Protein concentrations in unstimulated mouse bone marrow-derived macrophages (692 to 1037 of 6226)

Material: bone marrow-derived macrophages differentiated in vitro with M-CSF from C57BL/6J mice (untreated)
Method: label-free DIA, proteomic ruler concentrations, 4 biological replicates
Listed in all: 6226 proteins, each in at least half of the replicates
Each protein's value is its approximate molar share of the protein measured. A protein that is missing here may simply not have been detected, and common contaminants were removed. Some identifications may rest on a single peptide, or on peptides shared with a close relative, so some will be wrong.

Hp1bp3 – Heterochromatin protein 1-binding protein 3; 160 ppm
Acp2 – Lysosomal acid phosphatase; 160 ppm
M6pr – Cation-dependent mannose-6-phosphate receptor; 160 ppm
Snap23 – Synaptosomal-associated protein 23; 160 ppm
Gbp2 – Guanylate-binding protein 2; 160 ppm
Vapb – Vesicle-associated membrane protein-associated protein B; 150 ppm
Rpl39 – Large ribosomal subunit protein eL39; 150 ppm
Otub1 – Ubiquitin thioesterase OTUB1; 150 ppm
Uqcrc2 – Cytochrome b-c1 complex subunit 2, mitochondrial; 150 ppm
Vav1 – Proto-oncogene vav; 150 ppm
Pyhin1 – Pyrin and HIN domain-containing protein 1; 150 ppm
Psmd13 – 26S proteasome non-ATPase regulatory subunit 13; 150 ppm
Calm1/Calm2/Calm3 – Calmodulin-1; 150 ppm
Serbp1 – SERPINE1 mRNA-binding protein 1; 150 ppm
Psmc4 – 26S proteasome regulatory subunit 6B; 150 ppm
Vasp – Vasodilator-stimulated phosphoprotein; 150 ppm
Acat1 – Acetyl-CoA acetyltransferase, mitochondrial; 150 ppm
Ncf1 – Neutrophil cytosol factor 1; 150 ppm
Dynll1 – Dynein light chain 1, cytoplasmic; 150 ppm
Surf4 – Surfeit locus protein 4; 150 ppm
Cyfip1 – Cytoplasmic FMR1-interacting protein 1; 150 ppm
Acp1 – Low molecular weight phosphotyrosine protein phosphatase; 150 ppm
Dbnl – Drebrin-like protein; 150 ppm
Tmem167a – Protein kish-A; 150 ppm
Oas1g – 2'-5' oligoadenylate synthase; 150 ppm
Ube2k – Ubiquitin-conjugating enzyme E2 K; 150 ppm
Paics – Bifunctional phosphoribosylaminoimidazole carboxylase/phosphoribosylaminoimidazole succinocarboxamide synthetase; 150 ppm
Acads – Short-chain specific acyl-CoA dehydrogenase, mitochondrial; 150 ppm
Ttc3 – E3 ubiquitin-protein ligase TTC3; 150 ppm
Rnf214 – RING finger protein 214; 150 ppm
Csk – Tyrosine-protein kinase CSK; 150 ppm
Dnase2 – Deoxyribonuclease-2-alpha; 150 ppm
Impa1 – Inositol-1-monophosphatase; 150 ppm
Casp1 – Caspase-1; 150 ppm
Uqcrfs1 – Cytochrome b-c1 complex subunit Rieske, mitochondrial; 150 ppm
Cpne3 – Copine-3; 150 ppm
C1qc – Complement C1q subcomponent subunit C; 150 ppm
Nsfl1c – NSFL1 cofactor p47; 150 ppm
Sdcbp – Syntenin-1; 150 ppm
Hk1 – Hexokinase-1; 150 ppm
Prep – Prolyl endopeptidase; 150 ppm
Ssb – Lupus La protein homolog; 150 ppm
Acaa1a – 3-ketoacyl-CoA thiolase A, peroxisomal; 150 ppm
Oxct1 – Succinyl-CoA:3-ketoacid coenzyme A transferase 1, mitochondrial; 140 ppm
Ap2a2 – AP-2 complex subunit alpha-2; 140 ppm
Mbnl1 – Muscleblind-like protein 1; 140 ppm
Nedd8 – Ubiquitin-like protein NEDD8; 140 ppm
Tmem14c – Transmembrane protein 14C; 140 ppm
Vps4b – Vacuolar protein sorting-associated protein 4B; 140 ppm
Acadm – Medium-chain specific acyl-CoA dehydrogenase, mitochondrial; 140 ppm
Eif3l – Eukaryotic translation initiation factor 3 subunit L; 140 ppm
Ykt6 – Synaptobrevin homolog YKT6; 140 ppm
Pdhb – Pyruvate dehydrogenase E1 component subunit beta, mitochondrial; 140 ppm
Ptgr1 – Prostaglandin reductase 1; 140 ppm
Mrps25 – Small ribosomal subunit protein mS25; 140 ppm
Tardbp – TAR DNA-binding protein 43; 140 ppm
Hnrnph2 – Heterogeneous nuclear ribonucleoprotein H2; 140 ppm
Uqcrq – Cytochrome b-c1 complex subunit 8; 140 ppm
Psmd12 – 26S proteasome non-ATPase regulatory subunit 12; 140 ppm
Sqor – Sulfide:quinone oxidoreductase, mitochondrial; 140 ppm
Tra2b – Transformer-2 protein homolog beta; 140 ppm
Copb2 – Coatomer subunit beta'; 140 ppm
Suclg1 – Succinate--CoA ligase [ADP/GDP-forming] subunit alpha, mitochondrial; 140 ppm
Pygb – Glycogen phosphorylase, brain form; 140 ppm
Abi1 – Abl interactor 1; 140 ppm
Atp1b3 – Sodium/potassium-transporting ATPase subunit beta-3; 140 ppm
Cab39 – Calcium-binding protein 39; 140 ppm
Metap2 – Methionine aminopeptidase 2; 140 ppm
Map2k1 – Dual specificity mitogen-activated protein kinase kinase 1; 140 ppm
Galns – N-acetylgalactosamine-6-sulfatase; 140 ppm
Fbl – rRNA 2'-O-methyltransferase fibrillarin; 140 ppm
Mydgf – Myeloid-derived growth factor; 140 ppm
Cd44 – CD44 antigen; 140 ppm
Tagln – Transgelin; 140 ppm
Rrbp1 – Ribosome-binding protein 1; 140 ppm
Tnfaip8l2 – Tumor necrosis factor alpha-induced protein 8-like protein 2; 140 ppm
Plek – Pleckstrin; 130 ppm
Spcs1 – Microsomal signal peptidase 12 kDa subunit; 130 ppm
Sarnp – SAP domain-containing ribonucleoprotein; 130 ppm
Myo1e – Unconventional myosin-Ie; 130 ppm
Tmed7 – Transmembrane p24-trafficking protein 7; 130 ppm
Cops2 – COP9 signalosome complex subunit 2; 130 ppm
Usp5 – Ubiquitin carboxyl-terminal hydrolase 5; 130 ppm
Adss2 – Adenylosuccinate synthetase isozyme 2; 130 ppm
Nap1l1 – Nucleosome assembly protein 1-like 1; 130 ppm
Arg1 – Arginase-1; 130 ppm
Tor1aip1 – Torsin-1A-interacting protein 1; 130 ppm
Slc25a12 – Electrogenic aspartate/glutamate antiporter SLC25A12, mitochondrial; 130 ppm
Calu – Calumenin; 130 ppm
Skap2 – Src kinase-associated phosphoprotein 2; 130 ppm
Rragc – Ras-related GTP-binding protein C; 130 ppm
Gnb1 – Guanine nucleotide-binding protein G(I)/G(S)/G(T) subunit beta-1; 130 ppm
Arl6ip5 – PRA1 family protein 3; 130 ppm
Septin7 – Septin-7; 130 ppm
Ppp1r7 – Protein phosphatase 1 regulatory subunit 7; 130 ppm
Nudc – Nuclear migration protein nudC; 130 ppm
Pdcd5 – Programmed cell death protein 5; 130 ppm
Glo1 – Lactoylglutathione lyase; 130 ppm
Eif4h – Eukaryotic translation initiation factor 4H; 130 ppm
Idh3a – Isocitrate dehydrogenase [NAD] subunit alpha, mitochondrial; 130 ppm
Khsrp – Far upstream element-binding protein 2; 130 ppm
Pdha1 – Pyruvate dehydrogenase E1 component subunit alpha, somatic form, mitochondrial; 130 ppm
Snrpf – Small nuclear ribonucleoprotein F; 130 ppm
Anxa11 – Annexin A11; 130 ppm
Pld3 – 5'-3' exonuclease PLD3; 130 ppm
Man2b1 – Lysosomal alpha-mannosidase; 130 ppm
Ap2a1 – AP-2 complex subunit alpha-1; 130 ppm
Tsn – Translin; 130 ppm
Psmb6 – Proteasome subunit beta type-6; 130 ppm
Lect2 – Leukocyte cell-derived chemotaxin-2; 130 ppm
Gmpr2 – GMP reductase 2; 130 ppm
Rala – Ras-related protein Ral-A; 130 ppm
Rraga – Ras-related GTP-binding protein A; 130 ppm
Fus – RNA-binding protein FUS; 130 ppm
Arhgap1 – Rho GTPase-activating protein 1; 130 ppm
Sfxn3 – Sideroflexin-3; 130 ppm
Usp14 – Ubiquitin carboxyl-terminal hydrolase 14; 130 ppm
Pafah1b2 – Platelet-activating factor acetylhydrolase IB subunit alpha2; 120 ppm
Tpd52l2 – Tumor protein D54; 120 ppm
Snx6 – Sorting nexin-6; 120 ppm
Cybc1 – Cytochrome b-245 chaperone 1; 120 ppm
Ppp1ca – Serine/threonine-protein phosphatase PP1-alpha catalytic subunit; 120 ppm
Bcat2 – Branched-chain-amino-acid aminotransferase, mitochondrial; 120 ppm
Ak3 – GTP:AMP phosphotransferase AK3, mitochondrial; 120 ppm
Ifi211 – Interferon-activable protein 211; 120 ppm
Nucb1 – Nucleobindin-1; 120 ppm
Eif6 – Eukaryotic translation initiation factor 6; 120 ppm
Ap2s1 – AP-2 complex subunit sigma; 120 ppm
Wipf1 – WAS/WASL-interacting protein family member 1; 120 ppm
Lta4h – Leukotriene A-4 hydrolase; 120 ppm
Eif3f – Eukaryotic translation initiation factor 3 subunit F; 120 ppm
Hars1 – Histidine--tRNA ligase, cytoplasmic; 120 ppm
RTRAF – RNA transcription, translation and transport factor protein; 120 ppm
Hyou1 – Hypoxia up-regulated protein 1; 120 ppm
Lman2 – Vesicular integral-membrane protein VIP36; 120 ppm
Dlst – Dihydrolipoyllysine-residue succinyltransferase component of 2-oxoglutarate dehydrogenase complex, mitochondrial; 120 ppm
Papss1 – Bifunctional 3'-phosphoadenosine 5'-phosphosulfate synthase 1; 120 ppm
Asl – Argininosuccinate lyase; 120 ppm
Prkacb – cAMP-dependent protein kinase catalytic subunit beta; 120 ppm
Echs1 – Enoyl-CoA hydratase, mitochondrial; 120 ppm
Arf4 – ADP-ribosylation factor 4; 120 ppm
Scp2 – Sterol carrier protein 2; 120 ppm
Rbmx – RNA-binding motif protein, X chromosome; 120 ppm
Dnm2 – Dynamin GTPase; 120 ppm
Tspo – Translocator protein; 120 ppm
Rps27a – Ubiquitin-ribosomal protein eS31 fusion protein; 120 ppm
Cnpy2 – Protein canopy homolog 2; 120 ppm
Ptprc – Receptor-type tyrosine-protein phosphatase C; 120 ppm
Lrpap1 – Alpha-2-macroglobulin receptor-associated protein; 120 ppm
Renbp – N-acylglucosamine 2-epimerase; 120 ppm
Tomm34 – Mitochondrial import receptor subunit TOM34; 120 ppm
Ap1m1 – AP-1 complex subunit mu-1; 120 ppm
Hmgcl – Hydroxymethylglutaryl-CoA lyase, mitochondrial; 120 ppm
Hmgn2 – Non-histone chromosomal protein HMG-17; 120 ppm
Mgst3 – Glutathione S-transferase 3, mitochondrial; 120 ppm
Msra – Mitochondrial peptide methionine sulfoxide reductase; 120 ppm
Ctsh – Pro-cathepsin H; 120 ppm
Eif3b – Eukaryotic translation initiation factor 3 subunit B; 120 ppm
Mtch2 – Mitochondrial carrier homolog 2; 120 ppm
Ap3m1 – AP-3 complex subunit mu-1; 120 ppm
Prpf19 – Pre-mRNA-processing factor 19; 120 ppm
Inpp5d – Phosphatidylinositol 3,4,5-trisphosphate 5-phosphatase 1; 120 ppm
Sars1 – Serine--tRNA ligase, cytoplasmic; 120 ppm
Fis1 – Mitochondrial fission 1 protein; 120 ppm
Srsf6 – Serine/arginine-rich splicing factor 6; 120 ppm
Ube2m – NEDD8-conjugating enzyme Ubc12; 120 ppm
Pea15 – Astrocytic phosphoprotein PEA-15; 120 ppm
Bin1 – Myc box-dependent-interacting protein 1; 120 ppm
Tecr – Very-long-chain enoyl-CoA reductase; 120 ppm
Dcxr – L-xylulose reductase; 120 ppm
Eif4e – Eukaryotic translation initiation factor 4E; 120 ppm
Gm10358 – Glyceraldehyde-3-phosphate dehydrogenase; 120 ppm
Tmod3 – Tropomodulin-3; 110 ppm
Spcs2 – Signal peptidase complex subunit 2; 110 ppm
Atp5mj – ATP synthase F(0) complex subunit j, mitochondrial; 110 ppm
H2ax – Histone H2AX; 110 ppm
Dad1 – Dolichyl-diphosphooligosaccharide--protein glycosyltransferase subunit DAD1; 110 ppm
Akr1c13 – Aldo-keto reductase family 1 member C13; 110 ppm
Elob – Elongin-B; 110 ppm
Hnrnpul2 – Heterogeneous nuclear ribonucleoprotein U-like protein 2; 110 ppm
Eif3a – Eukaryotic translation initiation factor 3 subunit A; 110 ppm
Apoe – Apolipoprotein E; 110 ppm
Magoh – Protein mago nashi homolog; 110 ppm
Nras – GTPase NRas; 110 ppm
Hsd17b4 – Peroxisomal multifunctional enzyme type 2; 110 ppm
Aldh3b1 – Aldehyde dehydrogenase family 3 member B1; 110 ppm
Pfkl – ATP-dependent 6-phosphofructokinase, liver type; 110 ppm
Cd84 – SLAM family member 5; 110 ppm
Oat – Ornithine aminotransferase, mitochondrial; 110 ppm
Psat1 – Phosphoserine aminotransferase; 110 ppm
Txndc5 – Thioredoxin domain-containing protein 5; 110 ppm
Mtap – S-methyl-5'-thioadenosine phosphorylase; 110 ppm
Ndufa13 – NADH dehydrogenase [ubiquinone] 1 alpha subcomplex subunit 13; 110 ppm
Psmd1 – 26S proteasome non-ATPase regulatory subunit 1; 110 ppm
Arhgap25 – Rho GTPase-activating protein 25; 110 ppm
Trappc13 – Trafficking protein particle complex subunit 13; 110 ppm
Eif3h – Eukaryotic translation initiation factor 3 subunit H; 110 ppm
Hadh – Hydroxyacyl-coenzyme A dehydrogenase, mitochondrial; 110 ppm
Psmb7 – Proteasome subunit beta type-7; 110 ppm
Ethe1 – Persulfide dioxygenase ETHE1, mitochondrial; 110 ppm
Plbd2 – Putative phospholipase B-like 2; 110 ppm
Mob1b – MOB kinase activator 1B; 110 ppm
Nt5c – 5'(3')-deoxyribonucleotidase, cytosolic type; 110 ppm
Psmd7 – 26S proteasome non-ATPase regulatory subunit 7; 110 ppm
Prcp – Lysosomal Pro-X carboxypeptidase; 110 ppm
Myo1g – Unconventional myosin-Ig; 110 ppm
Uqcrc1 – Cytochrome b-c1 complex subunit 1, mitochondrial; 110 ppm
Pdlim5 – PDZ and LIM domain protein 5; 110 ppm
Plp2 – Proteolipid protein 2; 110 ppm
Apex1 – DNA repair nuclease/redox regulator APEX1; 110 ppm
Psmd4 – 26S proteasome non-ATPase regulatory subunit 4; 110 ppm
Get3 – ATPase GET3; 110 ppm
Vamp8 – Vesicle-associated membrane protein 8; 110 ppm
Gsdmd – Gasdermin-D; 110 ppm
Pmm2 – Phosphomannomutase 2; 110 ppm
Ddt – D-dopachrome decarboxylase; 110 ppm
Myo1c – Unconventional myosin-Ic; 110 ppm
Tpm2 – Tropomyosin beta chain; 110 ppm
Wars1 – Tryptophan--tRNA ligase, cytoplasmic; 110 ppm
Akr1b8 – Aldose reductase-related protein 2; 110 ppm
Ap3b1 – AP-3 complex subunit beta-1; 110 ppm
Psmb10 – Proteasome subunit beta type-10; 110 ppm
Prmt1 – Protein arginine N-methyltransferase 1; 110 ppm
Rab31 – Ras-related protein Rab-31; 110 ppm
Sec11a – Signal peptidase complex catalytic subunit SEC11A; 100 ppm
Ly86 – Lymphocyte antigen 86; 100 ppm
Camk2d – Calcium/calmodulin-dependent protein kinase type II subunit delta; 100 ppm
Arpc5l – Actin-related protein 2/3 complex subunit 5-like protein; 100 ppm
Naxe – NAD(P)H-hydrate epimerase; 100 ppm
Eif1 – Eukaryotic translation initiation factor 1; 100 ppm
Dnpep – Aspartyl aminopeptidase; 100 ppm
Naglu – Alpha-N-acetylglucosaminidase; 100 ppm
Nagk – N-acetyl-D-glucosamine kinase; 100 ppm
Cyc1 – Cytochrome c1, heme protein, mitochondrial; 100 ppm
Rgs10 – Regulator of G-protein signaling 10; 100 ppm
Dlat – Dihydrolipoyllysine-residue acetyltransferase component of pyruvate dehydrogenase complex, mitochondrial; 100 ppm
Coro7 – Coronin-7; 100 ppm
G3bp1 – Ras GTPase-activating protein-binding protein 1; 100 ppm
Nans – N-acetylneuraminate-9-phosphate synthase; 100 ppm
Rtcb – RNA-splicing ligase RtcB homolog; 100 ppm
Immt – MICOS complex subunit Mic60; 100 ppm
Eif3c – Eukaryotic translation initiation factor 3 subunit C; 100 ppm
Ilk – Scaffold protein ILK; 100 ppm
Dnajb11 – DnaJ homolog subfamily B member 11; 100 ppm
Ipo5 – Importin-5; 100 ppm
Pgm1 – Phosphoglucomutase-1; 100 ppm
Plpbp – Pyridoxal phosphate homeostasis protein; 100 ppm
Amdhd2 – N-acetylglucosamine-6-phosphate deacetylase; 100 ppm
Myof – Myoferlin; 100 ppm
Eif3i – Eukaryotic translation initiation factor 3 subunit I; 100 ppm
Ndufa8 – NADH dehydrogenase [ubiquinone] 1 alpha subcomplex subunit 8; 100 ppm
Mapk14 – Mitogen-activated protein kinase 14; 100 ppm
Stx12 – Syntaxin-12; 100 ppm
Aimp1 – Aminoacyl tRNA synthase complex-interacting multifunctional protein 1; 100 ppm
Sdhc – Succinate dehydrogenase cytochrome b560 subunit, mitochondrial; 100 ppm
Nckap1l – Nck-associated protein 1-like; 99 ppm
Fhl3 – Four and a half LIM domains protein 3; 99 ppm
Xdh – Xanthine dehydrogenase/oxidase; 99 ppm
Nqo2 – Ribosyldihydronicotinamide dehydrogenase [quinone]; 99 ppm
Cbr3 – Carbonyl reductase [NADPH] 3; 99 ppm
Copg1 – Coatomer subunit gamma-1; 99 ppm
Mat2a – S-adenosylmethionine synthase isoform type-2; 98 ppm
Pcyox1 – Prenylcysteine oxidase 1; 98 ppm
Nhlrc3 – NHL repeat-containing protein 3; 98 ppm
Ugp2 – UTP--glucose-1-phosphate uridylyltransferase; 98 ppm
Pdcd6 – Programmed cell death protein 6; 98 ppm
Lsm6 – U6 snRNA-associated Sm-like protein LSm6; 98 ppm
Pacsin2 – Protein kinase C and casein kinase substrate in neurons protein 2; 97 ppm
Ap1b1 – AP-1 complex subunit beta-1; 97 ppm
Ogdh – 2-oxoglutarate dehydrogenase complex component E1; 97 ppm
Arf5 – ADP-ribosylation factor 5; 97 ppm
Uqcr10 – Cytochrome b-c1 complex subunit 9; 97 ppm
Sucla2 – Succinate--CoA ligase [ADP-forming] subunit beta, mitochondrial; 97 ppm
Ap3s1 – AP-3 complex subunit sigma-1; 97 ppm
Htatip2 – Protein HTATIP2; 96 ppm
Cnbp – CCHC-type zinc finger nucleic acid binding protein; 96 ppm
Supt16h – FACT complex subunit SPT16; 96 ppm
Ufm1 – Ubiquitin-fold modifier 1; 96 ppm
Wasf2 – Actin-binding protein WASF2; 96 ppm
Vcl – Vinculin; 96 ppm
Tmsb10 – Thymosin beta-10; 96 ppm
H1-0 – Histone H1.0; 96 ppm
Shmt2 – Serine hydroxymethyltransferase, mitochondrial; 96 ppm
Farsb – Phenylalanine--tRNA ligase beta subunit; 95 ppm
Bzw1 – eIF5-mimic protein 2; 95 ppm
Stxbp2 – Syntaxin-binding protein 2; 95 ppm
Capn1 – Calpain-1 catalytic subunit; 95 ppm
Lgmn – Legumain; 95 ppm
Strap – Serine-threonine kinase receptor-associated protein; 94 ppm
Cdc37 – Hsp90 co-chaperone Cdc37; 94 ppm
Pdcd10 – Programmed cell death protein 10; 94 ppm
Fyb1 – FYN-binding protein 1; 94 ppm
H2bc26/H2bu2 – Histone H2B type 3-B; 94 ppm
Rps6ka3 – Ribosomal protein S6 kinase alpha-3; 93 ppm
Ptpa – Serine/threonine-protein phosphatase 2A activator; 93 ppm
Rbbp7 – Histone-binding protein RBBP7; 93 ppm
Acot7 – Cytosolic acyl coenzyme A thioester hydrolase; 93 ppm
Dock2 – Dedicator of cytokinesis protein 2; 93 ppm
Ptk2b – Non-specific protein-tyrosine kinase; 92 ppm
Erp44 – Endoplasmic reticulum resident protein 44; 92 ppm
Eif1ax – Eukaryotic translation initiation factor 1A, X-chromosomal; 92 ppm
Sugt1 – Protein SGT1 homolog; 92 ppm
Ptbp3 – Polypyrimidine tract-binding protein 3; 92 ppm
Lpl – Lipoprotein lipase; 92 ppm
Eftud2 – 116 kDa U5 small nuclear ribonucleoprotein component; 92 ppm
Necap2 – Adaptin ear-binding coat-associated protein 2; 92 ppm
Arrb2 – Beta-arrestin-2; 91 ppm
Abcb6 – ATP-binding cassette sub-family B member 6; 91 ppm
Mt2 – Metallothionein-2; 91 ppm
Sae1 – SUMO-activating enzyme subunit 1; 91 ppm
Gyg1 – Glycogenin-1; 91 ppm
Lnpep – Leucyl-cystinyl aminopeptidase; 90 ppm
Rab4b – Ras-related protein Rab-4B; 90 ppm
Fdps – Farnesyl pyrophosphate synthase; 90 ppm
Dync1li1 – Cytoplasmic dynein 1 light intermediate chain 1; 90 ppm
Snx9 – Sorting nexin-9; 89 ppm
Pls3 – Plastin-3; 89 ppm
Kgd4 – Alpha-ketoglutarate dehydrogenase component 4; 89 ppm
Snrpa – U1 small nuclear ribonucleoprotein A; 89 ppm
Stap1 – Signal-transducing adaptor protein 1; 89 ppm
Etf1 – Eukaryotic peptide chain release factor subunit 1; 89 ppm
Btf3 – Transcription factor BTF3; 89 ppm
Pck2 – Phosphoenolpyruvate carboxykinase [GTP], mitochondrial; 89 ppm
Tbxas1 – Thromboxane-A synthase; 89 ppm
Pttg1ip – Pituitary tumor-transforming gene 1 protein-interacting protein; 88 ppm
Dnaja2 – DnaJ homolog subfamily A member 2; 88 ppm
Stt3a – Dolichyl-diphosphooligosaccharide--protein glycosyltransferase subunit STT3A; 88 ppm
Ap3d1 – AP-3 complex subunit delta-1; 88 ppm
Pygl – Glycogen phosphorylase, liver form; 88 ppm
Irgm1 – Immunity-related GTPase family M protein 1; 88 ppm
Eloc – Elongin-C; 88 ppm
Sacm1l – Phosphatidylinositol-3-phosphatase SAC1; 88 ppm
Adprh – ADP-ribosylhydrolase ARH1; 88 ppm
Eif3g – Eukaryotic translation initiation factor 3 subunit G; 87 ppm
Tmpo – Lamina-associated polypeptide 2, isoforms beta/delta/epsilon/gamma; 87 ppm
Tmem106a – Transmembrane protein 106A; 87 ppm
Dpp3 – Dipeptidyl peptidase 3; 87 ppm
Eif3m – Eukaryotic translation initiation factor 3 subunit M; 87 ppm
Aldh3a2 – Aldehyde dehydrogenase family 3 member A2; 87 ppm
Ssr1 – Translocon-associated protein subunit alpha; 87 ppm
Pfdn6 – Prefoldin subunit 6; 87 ppm
Ifi205a – Interferon-activable protein 205-A; 86 ppm
Trim28 – Transcription intermediary factor 1-beta; 86 ppm
Aldoc – Fructose-bisphosphate aldolase C; 86 ppm
Aga – N(4)-(beta-N-acetylglucosaminyl)-L-asparaginase; 86 ppm
Rab22a – Ras-related protein Rab-22A; 86 ppm